## Homo sapiens T-box brain protein 1 (TBR1) [Q16650]

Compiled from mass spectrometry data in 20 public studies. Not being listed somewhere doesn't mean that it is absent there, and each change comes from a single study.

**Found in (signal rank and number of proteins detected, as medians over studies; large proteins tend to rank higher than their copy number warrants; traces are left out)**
D283 Med cells — no. 360 of 9600 (1 study)
cortical plate — no. 360 of 2600 (1 study)
MO3.13 cells — no. 670 of 2000 (1 study)
neurons — no. 1200 of 5800 (1 study)
endometrium — no. 1000 of 4000 (1 study)
double-positive cells — no. 1400 of 5800 (1 study)
medulloblastoma — no. 2000 of 8200 (1 study)
medulloblastoma tumor — no. 2100 of 8300 (1 study)
frontal lobe — no. 1300 of 3000 (1 study)
tonsil — no. 1200 of 2200 (1 study)
telencephalic organoids — no. 2200 of 5900 (1 study)
motor cortex — no. 1700 of 3000 (1 study)
cerebral organoids — no. 3000 of 7700 (2 studies, 2800 to 3100)
brain organoids (Homo sapiens with Oropouche virus) — no. 2600 of 5200 (1 study)
iPSC-derived cortical neurons — no. 3100 of 5500 (2 studies, 2200 to 4000)
prefrontal cortex — no. 3900 of 8500 (1 study)
neural progenitor cells — no. 3400 of 5700 (1 study)
hippocampal graft (Homo sapiens with Mus musculus) — no. 4200 of 7600 (1 study)

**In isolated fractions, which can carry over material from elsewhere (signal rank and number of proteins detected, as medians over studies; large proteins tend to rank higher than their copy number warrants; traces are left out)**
MDA-MB-231 cells, mitochondria — no. 340 of 2100 (1 study)
T47D cells, mitochondria — no. 470 of 2100 (1 study)
fetal cortex cerebroids, soluble ECM fraction — no. 570 of 2800 (1 study)
MCF-12F cells, mitochondria — no. 620 of 2100 (1 study)

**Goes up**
10-week cortical organoids differentiated from human induced pluripotent stem cells vs human induced pluripotent stem cells (UCLiOO017-A-1 line) | cortical organoids (IDMA medium) vs undifferentiated iPSCs | quantified only in IDMA organoid (n=3)
10-week cortical organoids differentiated from human induced pluripotent stem cells vs human induced pluripotent stem cells (UCLiOO017-A-1 line) | cortical organoids (BrainPhys medium) vs undifferentiated iPSCs | quantified only in BrainPhys organoid (n=3)
intact dorsal forebrain-enriched telencephalic organoids grown from human H9 embryonic stem cells | day 60 vs day 40 | 1.4x (n=3)

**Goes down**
human A673 Ewing sarcoma cells with doxycycline-inducible EWSR1-FLI1 shRNA | doxycycline-induced EWSR1-FLI1 knockdown vs untreated | 1.9x (n=3)
brain organoids derived from human induced pluripotent stem cells | prototypic OROV BeAn infection vs mock | 3.2x (n=3)
human CHLA-10 Ewing sarcoma cells with doxycycline-inducible EWSR1-FLI1 shRNA | doxycycline-induced EWSR1-FLI1 knockdown vs untreated | 1.6x (n=3)
human EW-22 Ewing sarcoma cells with doxycycline-inducible EWSR1-FLI1 shRNA | doxycycline-induced EWSR1-FLI1 knockdown vs untreated | 1.6x (n=3)
human EW-7 Ewing sarcoma cells with doxycycline-inducible EWSR1-FLI1 shRNA | doxycycline-induced EWSR1-FLI1 knockdown vs untreated | 1.5x (n=3)
CD34-positive hematopoietic stem cells from mobilized peripheral blood of healthy donors, expanded in vitro | 14 days on 2D polystyrene vs day 0 | 1.5x (n=4)
CD34-positive hematopoietic stem cells from mobilized peripheral blood of healthy donors, expanded in vitro | 14 days on 3D PDMS scaffolds vs day 0 | 1.8x (n=4)
human MHH-ES-1 Ewing sarcoma cells with doxycycline-inducible EWSR1-FLI1 shRNA | doxycycline-induced EWSR1-FLI1 knockdown vs untreated | 1.8x (n=3)
intact dorsal forebrain-enriched telencephalic organoids grown from human H9 embryonic stem cells | day 90 vs day 60 | 1.4x (n=3)

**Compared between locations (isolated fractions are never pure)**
microdissected layers of human developing neocortex | cortical plate vs ventricular zone | 56x higher (n=4, technical repeats)
Homo sapiens | hSYN1::dTomato+ neurons vs SOX2::EGFP+ progenitors at day 40 | 3.7x higher (n=3)
Homo sapiens | hSYN1::dTomato+ neurons vs SOX2::EGFP+ progenitors at day 60 | 4x higher (n=3)
Homo sapiens | hSYN1::dTomato+ neurons vs SOX2::EGFP+ progenitors at day 90 | 1.9x higher (n=3)
Homo sapiens | hSYN1::dTomato+ neurons vs SOX2::EGFP+ progenitors at day 120 | 2.5x higher (n=3)